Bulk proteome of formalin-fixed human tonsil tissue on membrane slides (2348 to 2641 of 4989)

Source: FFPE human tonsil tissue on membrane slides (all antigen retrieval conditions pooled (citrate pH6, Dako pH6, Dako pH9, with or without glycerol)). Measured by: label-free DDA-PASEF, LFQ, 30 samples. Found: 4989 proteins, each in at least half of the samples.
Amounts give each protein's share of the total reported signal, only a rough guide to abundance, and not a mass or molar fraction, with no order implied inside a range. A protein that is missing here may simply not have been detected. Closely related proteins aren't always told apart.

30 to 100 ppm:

| gene | accession | protein |
| --- | --- | --- |
| AAK1 | Q2M2I8 | AP2-associated protein kinase 1 |
| ACADS | P16219 | Short-chain specific acyl-CoA dehydrogenase, mitochondrial |
| ACOT1/ACOT2 | Q86TX2 | Acyl-coenzyme A thioesterase 1 |
| ACOT9 | Q9Y305 | Acyl-coenzyme A thioesterase 9, mitochondrial |
| ACSL1 | P33121 | Long-chain-fatty-acid--CoA ligase 1 |
| ACSS1 | Q9NUB1 | Acetyl-coenzyme A synthetase 2-like, mitochondrial |
| ADH1B/ADH1A/ADH1C | P00325 | All-trans-retinol dehydrogenase [NAD(+)] ADH1B |
| ADPGK | Q9BRR6 | ADP-dependent glucokinase |
| AFDN | P55196 | Afadin |
| AGPS | O00116 | Alkyldihydroxyacetonephosphate synthase, peroxisomal |
| AHCYL2 | Q96HN2 | Adenosylhomocysteinase 3 |
| AHNAK2 | Q8IVF2 | Protein AHNAK2 |
| AIDA | Q96BJ3 | Axin interactor, dorsalization-associated protein |
| AK1 | P00568 | Adenylate kinase isoenzyme 1 |
| AKAP8 | O43823 | A-kinase anchor protein 8 |
| ALDH5A1 | P51649 | Succinate-semialdehyde dehydrogenase, mitochondrial |
| ALG2 | Q9H553 | Alpha-1,3/1,6-mannosyltransferase ALG2 |
| ALOX12B | O75342 | Arachidonate 12-lipoxygenase, 12R-type |
| ANO10 | Q9NW15 | Anoctamin-10 |
| AP1G2 | O75843 | AP-1 complex subunit gamma-like 2 |
| APIP | Q96GX9 | Methylthioribulose-1-phosphate dehydratase |
| APOL2 | Q9BQE5 | Apolipoprotein L2 |
| APOO | Q9BUR5 | MICOS complex subunit MIC26 |
| ARFGEF1 | Q9Y6D6 | Brefeldin A-inhibited guanine nucleotide-exchange protein 1 |
| ARFIP1 | P53367 | Arfaptin-1 |
| ARID1A | O14497 | AT-rich interactive domain-containing protein 1A |
| ARIH1 | Q9Y4X5 | E3 ubiquitin-protein ligase ARIH1 |
| ARL1 | P40616 | ADP-ribosylation factor-like protein 1 |
| ARL3 | P36405 | ADP-ribosylation factor-like protein 3 |
| ARPC1A | Q92747 | Actin-related protein 2/3 complex subunit 1A |
| ARPP19 | P56211 | cAMP-regulated phosphoprotein 19 |
| ASH2L | Q9UBL3 | Set1/Ash2 histone methyltransferase complex subunit ASH2 |
| ATG4B | Q9Y4P1 | Cysteine protease ATG4B |
| ATP1B1 | P05026 | Sodium/potassium-transporting ATPase subunit beta-1 |
| ATP5IF1 | Q9UII2 | ATPase inhibitor, mitochondrial |
| ATP5MK | Q96IX5 | ATP synthase F(0) complex subunit k, mitochondrial |
| ATP6V0D1 | P61421 | V-type proton ATPase subunit d 1 |
| BAIAP2 | Q9UQB8 | BAR/IMD domain-containing adapter protein 2 |
| BCAM | P50895 | Basal cell adhesion molecule |
| BCCIP | Q9P287 | BRCA2 and CDKN1A-interacting protein |
| BLOC1S2 | Q6QNY1 | Biogenesis of lysosome-related organelles complex 1 subunit 2 |
| BORCS6 | Q96GS4 | BLOC-1-related complex subunit 6 |
| BRCC3 | P46736 | Lys-63-specific deubiquitinase BRCC36 |
| C1S | P09871 | Complement C1s subcomponent |
| C8A | P07357 | Complement component C8 alpha chain |
| C9 | P02748 | Complement component C9 |
| CARD11 | Q9BXL7 | Caspase recruitment domain-containing protein 11 |
| CCDC12 | Q8WUD4 | Coiled-coil domain-containing protein 12 |
| CCDC22 | O60826 | Coiled-coil domain-containing protein 22 |
| CD2BP2 | O95400 | CD2 antigen cytoplasmic tail-binding protein 2 |
| CD5L | O43866 | CD5 antigen-like |
| CD72 | P21854 | B-cell differentiation antigen CD72 |
| CD79B | P40259 | B-cell antigen receptor complex-associated protein beta chain |
| CDC40 | O60508 | Pre-mRNA-processing factor 17 |
| CDC42SE2 | Q9NRR3 | CDC42 small effector protein 2 |
| CDK1 | P06493 | Cyclin-dependent kinase 1 |
| CEP131 | Q9UPN4 | Centrosomal protein of 131 kDa |
| CHAMP1 | Q96JM3 | Chromosome alignment-maintaining phosphoprotein 1 |
| CHERP | Q8IWX8 | Calcium homeostasis endoplasmic reticulum protein |
| CHKB | Q9Y259 | Choline/ethanolamine kinase |
| CHLSN | Q9BRJ6 | Protein cholesin |
| CNOT11 | Q9UKZ1 | CCR4-NOT transcription complex subunit 11 |
| CNOT9 | Q92600 | CCR4-NOT transcription complex subunit 9 |
| COPS5 | Q92905 | COP9 signalosome complex subunit 5 |
| CRYAB | P02511 | Alpha-crystallin B chain |
| CRYBG1 | Q9Y4K1 | Beta/gamma crystallin domain-containing protein 1 |
| CSTF1 | Q05048 | Cleavage stimulation factor subunit 1 |
| CTSC | P53634 | Dipeptidyl peptidase 1 |
| CWC15 | Q9P013 | Spliceosome-associated protein CWC15 homolog |
| CYTH1 | Q15438 | Cytohesin-1 |
| DAXX | Q9UER7 | Death domain-associated protein 6 |
| DBR1 | Q9UK59 | Lariat debranching enzyme |
| DCAF7 | P61962 | DDB1- and CUL4-associated factor 7 |
| DCUN1D1 | Q96GG9 | DCN1-like protein 1 |
| DDX18 | Q9NVP1 | ATP-dependent RNA helicase DDX18 |
| DDX42 | Q86XP3 | ATP-dependent RNA helicase DDX42 |
| DHRS1 | Q96LJ7 | Dehydrogenase/reductase SDR family member 1 |
| DHRS7B | Q6IAN0 | Dehydrogenase/reductase SDR family member 7B |
| DIABLO | Q9NR28 | Diablo IAP-binding mitochondrial protein |
| DNMT1 | P26358 | DNA (cytosine-5)-methyltransferase 1 |
| DOK3 | Q7L591 | Docking protein 3 |
| DRG2 | P55039 | Developmentally-regulated GTP-binding protein 2 |
| EEFSEC | P57772 | Selenocysteine-specific elongation factor |
| EHBP1L1 | Q8N3D4 | EH domain-binding protein 1-like protein 1 |
| EIF2AK2 | P19525 | Interferon-induced, double-stranded RNA-activated protein kinase |
| EIF2B3 | Q9NR50 | Translation initiation factor eIF2B subunit gamma |
| EIPR1 | Q53HC9 | EARP and GARP complex-interacting protein 1 |
| EMILIN2 | Q9BXX0 | EMILIN-2 |
| EML2 | O95834 | Echinoderm microtubule-associated protein-like 2 |
| ENO2 | P09104 | Gamma-enolase |
| ENOPH1 | Q9UHY7 | Enolase-phosphatase E1 |
| ENTPD1 | P49961 | Ectonucleoside triphosphate diphosphohydrolase 1 |
| ERBIN | Q96RT1 | Erbin |
| EXOSC9 | Q06265 | Exosome complex component RRP45 |
| FAM83H | Q6ZRV2 | Protein FAM83H |
| FCGR2B | P31994 | Low affinity immunoglobulin gamma Fc region receptor II-b |
| FKBP15 | Q5T1M5 | FK506-binding protein 15 |
| FKBP5 | Q13451 | Peptidyl-prolyl cis-trans isomerase FKBP5 |
| FLNC | Q14315 | Filamin-C |
| FMOD | Q06828 | Fibromodulin |
| FYCO1 | Q9BQS8 | FYVE and coiled-coil domain-containing protein 1 |
| GABPA | Q06546 | GA-binding protein alpha chain |
| GAK | O14976 | Cyclin-G-associated kinase |
| GBE1 | Q04446 | 1,4-alpha-glucan-branching enzyme |
| GCLM | P48507 | Glutamate--cysteine ligase regulatory subunit |
| GEMIN5 | Q8TEQ6 | Gem-associated protein 5 |
| GIMAP7 | Q8NHV1 | GTPase IMAP family member 7 |
| GIT2 | Q14161 | ARF GTPase-activating protein GIT2 |
| GLUL | P15104 | Glutamine synthetase |
| GLYR1 | Q49A26 | Cytokine-like nuclear factor N-PAC |
| GMPPA | Q96IJ6 | Mannose-1-phosphate guanylyltransferase regulatory subunit alpha |
| GNA11/GNA14 | P29992 | Guanine nucleotide-binding protein subunit alpha-11 |
| GNB4 | Q9HAV0 | Guanine nucleotide-binding protein subunit beta-4 |
| GNG7 | O60262 | Guanine nucleotide-binding protein G(I)/G(S)/G(O) subunit gamma-7 |
| GNL3 | Q9BVP2 | Guanine nucleotide-binding protein-like 3 |
| GOLGA4 | Q13439 | Golgin subfamily A member 4 |
| GOLGB1 | Q14789 | Golgin subfamily B member 1 |
| GOLPH3 | Q9H4A6 | Golgi phosphoprotein 3 |
| GRK6 | P43250 | G protein-coupled receptor kinase 6 |
| GSTM3 | P21266 | Glutathione S-transferase Mu 3 |
| GSTZ1 | O43708 | Maleylacetoacetate isomerase |
| GTF2B | Q00403 | Transcription initiation factor IIB |
| H6PD | O95479 | GDH/6PGL endoplasmic bifunctional protein |
| HBS1L | Q9Y450 | HBS1-like protein |
| HEXIM1 | O94992 | Protein HEXIM1 |
| HIBCH | Q6NVY1 | 3-hydroxyisobutyryl-CoA hydrolase, mitochondrial |
| HLA-DOB | P13765 | HLA class II histocompatibility antigen, DO beta chain |
| HTATSF1 | O43719 | 17S U2 SnRNP complex component HTATSF1 |
| HYPK | Q9NX55 | Huntingtin-interacting protein K |
| IAH1 | Q2TAA2 | Isoamyl acetate-hydrolyzing esterase 1 homolog |
| IGLV6-57 | P01721 | Immunoglobulin lambda variable 6-57 |
| ISY1 | Q9ULR0 | Pre-mRNA-splicing factor ISY1 homolog |
| ITCH | Q96J02 | E3 ubiquitin-protein ligase Itchy homolog |
| ITGAX | P20702 | Integrin alpha-X |
| ITPR1 | Q14643 | Inositol 1,4,5-trisphosphate-gated calcium channel ITPR1 |
| ITPR3 | Q14573 | Inositol 1,4,5-trisphosphate-gated calcium channel ITPR3 |
| IWS1 | Q96ST2 | Protein IWS1 homolog |
| KPNA2 | P52292 | Importin subunit alpha-1 |
| KRR1 | Q13601 | KRR1 small subunit processome component homolog |
| LHPP | Q9H008 | Phospholysine phosphohistidine inorganic pyrophosphate phosphatase |
| LNPK | Q9C0E8 | Endoplasmic reticulum junction formation protein lunapark |
| LRCH1 | Q9Y2L9 | Leucine-rich repeat and calponin homology domain-containing protein 1 |
| LRCH3 | Q96II8 | DISP complex protein LRCH3 |
| LRCH4 | O75427 | Leucine-rich repeat and calponin homology domain-containing protein 4 |
| LRRFIP2 | Q9Y608 | Leucine-rich repeat flightless-interacting protein 2 |
| LSS | P48449 | Lanosterol synthase |
| LTBP1 | Q14766 | Latent-transforming growth factor beta-binding protein 1 |
| LYAR | Q9NX58 | Cell growth-regulating nucleolar protein |
| LYPLA1 | O75608 | Acyl-protein thioesterase 1 |
| MAGT1 | Q9H0U3 | Dolichyl-diphosphooligosaccharide--protein glycosyltransferase subunit MAGT1 |
| MAP2K1 | Q02750 | Dual specificity mitogen-activated protein kinase kinase 1 |
| MAP2K2 | P36507 | Dual specificity mitogen-activated protein kinase kinase 2 |
| MAP2K3 | P46734 | Dual specificity mitogen-activated protein kinase kinase 3 |
| MAPK14 | Q16539 | Mitogen-activated protein kinase 14 |
| MAPRE2 | Q15555 | Microtubule-associated protein RP/EB family member 2 |
| MCCC1 | Q96RQ3 | Methylcrotonoyl-CoA carboxylase subunit alpha, mitochondrial |
| MESD | Q14696 | LRP chaperone MESD |
| MKI67 | P46013 | Proliferation marker protein Ki-67 |
| MMAB | Q96EY8 | Corrinoid adenosyltransferase MMAB |
| MMP9 | P14780 | Matrix metalloproteinase-9 |
| MMUT | P22033 | Methylmalonyl-CoA mutase, mitochondrial |
| MOB3A | Q96BX8 | MOB kinase activator 3A |
| MPG | P29372 | DNA-3-methyladenine glycosylase |
| MPST | P25325 | 3-mercaptopyruvate sulfurtransferase |
| MRPS31 | Q92665 | Small ribosomal subunit protein mS31 |
| MRRF | Q96E11 | Ribosome-recycling factor, mitochondrial |
| MRTO4 | Q9UKD2 | mRNA turnover protein 4 homolog |
| MSI2 | Q96DH6 | RNA-binding protein Musashi homolog 2 |
| MSRA | Q9UJ68 | Mitochondrial peptide methionine sulfoxide reductase |
| MTA1 | Q13330 | Metastasis-associated protein MTA1 |
| MTCH2 | Q9Y6C9 | Mitochondrial carrier homolog 2 |
| MVB12A | Q96EY5 | Multivesicular body subunit 12A |
| MYCBP | Q99417 | c-Myc-binding protein |
| MYO1B | O43795 | Unconventional myosin-Ib |
| MYO1F | O00160 | Unconventional myosin-If |
| NADK2 | Q4G0N4 | NAD kinase 2, mitochondrial |
| NAGA | P17050 | Alpha-N-acetylgalactosaminidase |
| NAPG | Q99747 | Gamma-soluble NSF attachment protein |
| NCLN | Q969V3 | BOS complex subunit NCLN |
| NCSTN | Q92542 | Nicastrin |
| NDUFA6 | P56556 | NADH dehydrogenase [ubiquinone] 1 alpha subcomplex subunit 6 |
| NDUFB1 | O75438 | NADH dehydrogenase [ubiquinone] 1 beta subcomplex subunit 1 |
| NDUFB7 | P17568 | NADH dehydrogenase [ubiquinone] 1 beta subcomplex subunit 7 |
| NELFE | P18615 | Negative elongation factor E |
| NHLRC2 | Q8NBF2 | NHL repeat-containing protein 2 |
| NIPSNAP3A | Q9UFN0 | Protein NipSnap homolog 3A |
| NLRX1 | Q86UT6 | NLR family member X1 |
| NOC3L | Q8WTT2 | Nucleolar complex protein 3 homolog |
| NOP14 | P78316 | Nucleolar protein 14 |
| NPM3 | O75607 | Nucleoplasmin-3 |
| NQO2 | P16083 | Ribosyldihydronicotinamide dehydrogenase [quinone] |
| NUP43 | Q8NFH3 | Nucleoporin Nup43 |
| NUP54 | Q7Z3B4 | Nucleoporin p54 |
| NUP62 | P37198 | Nuclear pore glycoprotein p62 |
| OAT | P04181 | Ornithine aminotransferase, mitochondrial |
| OVCA2 | Q8WZ82 | Esterase OVCA2 |
| PAF1 | Q8N7H5 | RNA polymerase II-associated factor 1 homolog |
| PARVG | Q9HBI0 | Gamma-parvin |
| PBDC1 | Q9BVG4 | Protein PBDC1 |
| PCYOX1 | Q9UHG3 | Prenylcysteine oxidase 1 |
| PEF1 | Q9UBV8 | Peflin |
| PELP1 | Q8IZL8 | Proline-, glutamic acid- and leucine-rich protein 1 |
| PEX11B | O96011 | Peroxisomal membrane protein 11B |
| PLCG1 | P19174 | 1-phosphatidylinositol 4,5-bisphosphate phosphodiesterase gamma-1 |
| PMPCA | Q10713 | Mitochondrial-processing peptidase subunit alpha |
| PNPT1 | Q8TCS8 | Polyribonucleotide nucleotidyltransferase 1, mitochondrial |
| PPFIBP2 | Q8ND30 | Liprin-beta-2 |
| PPIE | Q9UNP9 | Peptidyl-prolyl cis-trans isomerase E |
| PPP1R13L | Q8WUF5 | RelA-associated inhibitor |
| PPP1R2/PPP1R2B | P41236 | Protein phosphatase inhibitor 2 |
| PPP2R5A | Q15172 | Serine/threonine-protein phosphatase 2A 56 kDa regulatory subunit alpha isoform |
| PPWD1 | Q96BP3 | Peptidylprolyl isomerase domain and WD repeat-containing protein 1 |
| PRCP | P42785 | Lysosomal Pro-X carboxypeptidase |
| PRKACA | P17612 | cAMP-dependent protein kinase catalytic subunit alpha |
| PRODH | O43272 | Proline dehydrogenase 1, mitochondrial |
| PRP4K | Q13523 | Serine/threonine-protein kinase PRP4 homolog |
| PRPSAP1 | Q14558 | Phosphoribosyl pyrophosphate synthase-associated protein 1 |
| PRRC2C | Q9Y520 | Protein PRRC2C |
| PSMB6 | P28072 | Proteasome subunit beta type-6 |
| PTCD3 | Q96EY7 | Small ribosomal subunit protein mS39 |
| PTPN12 | Q05209 | Tyrosine-protein phosphatase non-receptor type 12 |
| PTPRE | P23469 | Receptor-type tyrosine-protein phosphatase epsilon |
| PUDP | Q08623 | Pseudouridine-5'-phosphatase |
| PUM2 | Q8TB72 | Pumilio homolog 2 |
| QNG1 | Q5T6V5 | Queuosine 5'-phosphate N-glycosylase/hydrolase |
| RAB27A | P51159 | Ras-related protein Rab-27A |
| RBM22 | Q9NW64 | Pre-mRNA-splicing factor RBM22 |
| RCN2 | Q14257 | Reticulocalbin-2 |
| RCOR1 | Q9UKL0 | REST corepressor 1 |
| RDH14 | Q9HBH5 | Retinol dehydrogenase 14 |
| RDX | P35241 | Radixin |
| RFC5 | P40937 | Replication factor C subunit 5 |
| RING1 | Q06587 | E3 ubiquitin-protein ligase RING1 |
| RIPOR2 | Q9Y4F9 | Rho family-interacting cell polarization regulator 2 |
| RMC1 | Q96DM3 | Regulator of MON1-CCZ1 complex |
| RNASEH2B | Q5TBB1 | Ribonuclease H2 subunit B |
| RRAS | P10301 | Ras-related protein R-Ras |
| S100A7/S100A7A | P31151 | Protein S100-A7 |
| SACM1L | Q9NTJ5 | Phosphatidylinositol-3-phosphatase SAC1 |
| SAMD9 | Q5K651 | Sterile alpha motif domain-containing protein 9 |
| SCAF11 | Q99590 | Protein SCAF11 |
| SCARB2 | Q14108 | Lysosome membrane protein 2 |
| SCRN2 | Q96FV2 | Secernin-2 |
| SEC16A | O15027 | Protein transport protein Sec16A |
| SEC61B | P60468 | Protein transport protein Sec61 subunit beta |
| SEC63 | Q9UGP8 | Translocation protein SEC63 homolog |
| SERPINF2 | P08697 | Alpha-2-antiplasmin |
| SETD2 | Q9BYW2 | Histone-lysine N-methyltransferase SETD2 |
| SGTA | O43765 | Small glutamine-rich tetratricopeptide repeat-containing protein alpha |
| SHTN1 | A0MZ66 | Shootin-1 |
| SIRT5 | Q9NXA8 | NAD-dependent protein deacylase sirtuin-5, mitochondrial |
| SLC25A12 | O75746 | Electrogenic aspartate/glutamate antiporter SLC25A12, mitochondrial |
| SLC34A2 | O95436 | Sodium-dependent phosphate transport protein 2B |
| SMARCA2 | P51531 | SWI/SNF-related matrix-associated actin-dependent regulator of chromatin subfamily A member 2 |
| SMARCC1 | Q92922 | SWI/SNF complex subunit SMARCC1 |
| SMARCD2 | Q92925 | SWI/SNF-related matrix-associated actin-dependent regulator of chromatin subfamily D member 2 |
| SMG9 | Q9H0W8 | Nonsense-mediated mRNA decay factor SMG9 |
| SMN1 | Q16637 | Survival motor neuron protein |
| SMS | P52788 | Spermine synthase |
| SNCG | O76070 | Gamma-synuclein |
| SNX17 | Q15036 | Sorting nexin-17 |
| SPTLC1 | O15269 | Serine palmitoyltransferase 1 |
| SRC/YES1 | P12931 | Proto-oncogene tyrosine-protein kinase Src |
| SRP19 | P09132 | Signal recognition particle 19 kDa protein |
| SRP54 | P61011 | Signal recognition particle subunit SRP54 |
| SSR1 | P43307 | Translocon-associated protein subunit alpha |
| STX11 | O75558 | Syntaxin-11 |
| SUCLA2 | Q9P2R7 | Succinate--CoA ligase [ADP-forming] subunit beta, mitochondrial |
| SYAP1 | Q96A49 | Synapse-associated protein 1 |
| SYNPO | Q8N3V7 | Synaptopodin |
| SYNRG | Q9UMZ2 | Synergin gamma |
| SYTL1 | Q8IYJ3 | Synaptotagmin-like protein 1 |
| TERF2 | Q15554 | Telomeric repeat-binding factor 2 |
| TIMM13 | Q9Y5L4 | Mitochondrial import inner membrane translocase subunit Tim13 |
| TIPRL | O75663 | TIP41-like protein |
| TJP2 | Q9UDY2 | Tight junction protein 2 |
| TNKS1BP1 | Q9C0C2 | 182 kDa tankyrase-1-binding protein |
| TPM2 | P07951 | Tropomyosin beta chain |
| UBA3 | Q8TBC4 | NEDD8-activating enzyme E1 catalytic subunit |
| UBXN6 | Q9BZV1 | UBX domain-containing protein 6 |
| UIMC1 | Q96RL1 | BRCA1-A complex subunit RAP80 |
| UMPS | P11172 | Uridine 5'-monophosphate synthase |
| UPF3B | Q9BZI7 | Regulator of nonsense transcripts 3B |
| USP15 | Q9Y4E8 | Ubiquitin carboxyl-terminal hydrolase 15 |
| UTP20 | O75691 | Small subunit processome component 20 homolog |
| UTP6 | Q9NYH9 | U3 small nucleolar RNA-associated protein 6 homolog |
| UTRN | P46939 | Utrophin |
| VAC14 | Q08AM6 | Protein VAC14 homolog |
| VIRMA | Q69YN4 | Protein virilizer homolog |
| VWA8 | A3KMH1 | von Willebrand factor A domain-containing protein 8 |
| XAB2 | Q9HCS7 | Pre-mRNA-splicing factor SYF1 |
| YLPM1 | P49750 | YLP motif-containing protein 1 |
| YTHDF2 | Q9Y5A9 | YTH domain-containing family protein 2 |
| ZBTB11 | O95625 | Zinc finger and BTB domain-containing protein 11 |